MAPK1 Mitogen-activated protein kinase in Macaca mulatta

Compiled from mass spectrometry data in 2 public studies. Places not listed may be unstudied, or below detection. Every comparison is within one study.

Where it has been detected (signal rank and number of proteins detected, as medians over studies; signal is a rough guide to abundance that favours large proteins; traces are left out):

- entorhinal cortex	no. 140 of 1300 (1 study)
- dorsolateral prefrontal cortex	no. 160 of 1100 (1 study)
- hypothalamus	no. 390 of 6100 (1 study)
- primary visual cortex	no. 220 of 1200 (1 study)